# Canx Calnexin in Rattus norvegicus

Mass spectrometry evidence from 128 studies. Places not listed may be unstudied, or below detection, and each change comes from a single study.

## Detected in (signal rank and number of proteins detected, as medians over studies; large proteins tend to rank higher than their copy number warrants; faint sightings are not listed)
* R28 cells	no. 9 of 4200 (1 study)
* spermatocytes	no. 58 of 4300 (1 study)
* spermatids	no. 60 of 4200 (1 study)
* Sertoli cells	no. 64 of 4400 (1 study)
* INS-1 832/13 cells	no. 55 of 3200 (1 study)
* neurointermediate lobe of pituitary	no. 100 of 7400 (2 studies, 81 to 120)
* prostate	no. 90 of 3900 (1 study)
* cardiomyocyte-neuron co-culture	no. 74 of 2500 (1 study)
* cultured neuronal cells	no. 130 of 6300 (1 study)
* cortical neurons	no. 98 of 3300 (2 studies, 90 to 100)
* INS-1E cells	no. 140 of 6300 (2 studies, 110 to 160)
* PC12 cells	no. 120 of 3600 (1 study)
* cardiac fibroblasts	no. 130 of 2800 (1 study)
* glomerulus	no. 190 of 6200 (1 study)
* cardiomyocytes	no. 140 of 3500 (4 studies, 110 to 270)
* lateral septum	no. 160 of 3800 (1 study)
* RCS cells	no. 160 of 3400 (1 study)
* testis	no. 160 of 3000 (4 studies, 110 to 160)
* heart primordium	no. 260 of 7200 (1 study)
* lung	no. 220 of 5100 (3 studies, 160 to 280)
* spinal cord	no. 240 of 5500 (4 studies, 160 to 340)
* medial amygdala	no. 220 of 4500 (1 study)
* astrocytes	no. 160 of 2200 (2 studies, 140 to 170)
* retina	no. 88 of 690 (1 study)
* INS-1 cells	no. 240 of 5000 (1 study)
* trigeminal ganglion	no. 240 of 4800 (1 study)
* blood	no. 130 of 1400 (1 study)
* thymus	no. 220 of 3800 (1 study)
* frontal cortex	no. 280 of 5800 (2 studies, 240 to 330)
* medial prefrontal cortex	no. 250 of 4500 (1 study)
* nucleus accumbens	no. 290 of 5900 (2 studies, 210 to 370)
* primitive heart tube	no. 320 of 7100 (1 study)
* kidney tubules	no. 300 of 5900 (1 study)
* hippocampus	no. 260 of 4200 (10 studies, middle half 210 to 320)
* submandibular gland	no. 280 of 4700 (1 study)
* bone marrow mesenchymal stromal cells	no. 360 of 7300 (1 study)
* right atrium	no. 360 of 5700 (1 study)
* spleen	no. 250 of 2600 (1 study)
* liver	no. 270 of 3000 (14 studies, middle half 230 to 330)
* primary hepatocytes	no. 230 of 2200 (1 study)
* left atrium	no. 370 of 5600 (1 study)
* C6 cells	no. 160 of 1100 (2 studies, 100 to 220)
* neocortex	no. 290 of 3300 (1 study)
* brain	no. 300 of 3200 (9 studies, middle half 250 to 300)
* oligodendrocyte precursor cells	no. 320 of 3400 (1 study)
* left ventricle	no. 410 of 5400 (1 study)
* NR8383 cells	no. 340 of 3700 (2 studies, 240 to 440)
* liver microtissues	no. 180 of 880 (1 study)
* kidney	no. 430 of 4000 (6 studies, 390 to 640)
* cerebral cortex	no. 440 of 3900 (1 study)
* heart ventricle	no. 340 of 2100 (1 study)
* atrial cardiomyocytes	no. 480 of 4400 (1 study)
* cerebellum molecular layer	no. 540 of 5100 (1 study)
* cerebellar white matter	no. 540 of 4900 (1 study)
* right ventricle	no. 440 of 3200 (2 studies, 380 to 500)
* heart left ventricle	no. 470 of 3300 (4 studies, 300 to 580)
* biotube graft	no. 330 of 1600 (1 study)
* colon	no. 430 of 1800 (1 study)
* NR8383 macrophages	no. 370 of 1300 (1 study)
* heart	no. 490 of 2100 (14 studies, middle half 320 to 560)
* skin	no. 320 of 780 (1 study)
* periodontal ligament	no. 280 of 600 (1 study)
* skeletal muscle	no. 600 of 2600 (2 studies, 570 to 640)
* cochlea	no. 580 of 2000 (1 study)
* spinal dorsal horn	no. 540 of 1700 (1 study)
* intestinal fluid	no. 320 of 480 (1 study)
* muscle	no. 600 of 1400 (1 study)
* ovary	no. 1100 of 2400 (1 study)
* visual cortex	no. 1300 of 1900 (1 study)

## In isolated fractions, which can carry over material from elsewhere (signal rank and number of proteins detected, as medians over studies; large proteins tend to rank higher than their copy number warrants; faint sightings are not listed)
* L6 myoblasts, membranes	no. 18 of 6200 (1 study)
* INS-1E cells, membranes	no. 52 of 9300 (1 study)
* liver, microsomes	no. 61 of 5400 (1 study)
* cardiomyocytes, membranes and myofilaments	no. 44 of 1500 (1 study)
* frontal cortex, synaptosomes	no. 160 of 6700 (1 study)
* hippocampus, synaptoneurosomes	no. 140 of 3800 (1 study)
* precision-cut lung slices, culture medium	no. 36 of 220 (1 study)
* cultured neurons, membranes	no. 140 of 2300 (1 study)
* hippocampus, synaptosomes	no. 170 of 2100 (1 study)
* spleen, extracellular matrix extract	no. 91 of 480 (1 study)
* PC12 cells, culture medium	no. 190 of 1200 (1 study)
* brain, synaptic vesicles	no. 260 of 2300 (2 studies, 210 to 310)
* INS-1E cells, nucleus	no. 530 of 9300 (1 study)
* spermatids, manchette	no. 230 of 1700 (1 study)
* right ventricle, mitochondria	no. 280 of 2500 (1 study)
* kidney, mitochondria	no. 240 of 810 (1 study)
* striatum, membranes	no. 410 of 2400 (1 study)
* prefrontal cortex, synaptosomes	no. 480 of 1800 (1 study)

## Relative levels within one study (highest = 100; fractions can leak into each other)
* testis 100, liver 86, brain 70, lung 64, down to skeletal muscle 21
* testis 100, kidney 63, lung 63, skeletal muscle 27
* fractions of INS-1E cells: membranes 100, whole 43, nucleus 23, cytoplasm 1

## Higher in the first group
* angiotumoroids of primary rat breast tumor cells co-cultured with adipose-derived microvascular fragments in low-attachment culture vs spheroids of primary rat breast tumor cells grown in low-attachment culture; angiotumoroid (tumor cells plus microvascular fragments) vs tumor cell spheroid: 1.7x (n=4)
* colonic epithelial cells isolated from male Wistar Munich rats; bile acid diet (1% w/w, 10 days) vs control diet: 1.4x (n=5)
* rat PC12 cells (total cell lysate); ATG5 knockout vs wild type: quantified only in ATG5 KO (n=3)

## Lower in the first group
* liver of male Sprague-Dawley rats; pork protein diet vs casein diet: 1.8x (n=10)

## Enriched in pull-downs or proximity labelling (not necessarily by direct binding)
* streptavidin pull-downs of pacSph-labelled sphingolipid-protein complexes from Sgpl1-knockout rat Ins1E cells; UV crosslinking vs no UV, after pacSph labelling: 6.9x (n=4, technical repeats)
* RFP-Trap pull-downs from neonatal rat ventricular myocytes; PDE2A2-mCherry pull-down vs mCherry alone: quantified only in PDE2A2 bait (n=3)
* RFP-Trap pull-downs from neonatal rat ventricular myocytes; PDE3A1-mCherry pull-down vs mCherry alone: quantified only in PDE3A1 bait (n=3)

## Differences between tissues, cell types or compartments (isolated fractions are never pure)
* Rattus norvegicus brain; synaptic vesicle fraction vs synaptosome fraction: 1.6x higher (n=3)
* femoral bone tissue of rats; defect callus with scaffold vs contralateral bone, diabetic rats, 21 days: 1.4x lower (n=4)
* Rattus norvegicus INS-1E cells; cytoplasm vs total lysate: 110x lower (n=3)
* Rattus norvegicus INS-1E cells; membrane fraction vs total lysate: 1.9x higher (n=3)
* Rattus norvegicus INS-1E cells; nucleus vs total lysate: 1.9x lower (n=3)
* Rattus norvegicus; kidney vs liver: 1.6x lower (n=3)
* Rattus norvegicus; skeletal muscle vs liver, both fresh frozen: 4.7x lower (n=4)
* Rattus norvegicus; leg muscle vs kidney: 2.1x lower (n=4)
* Rattus norvegicus; testis vs kidney: 1.6x higher (n=4)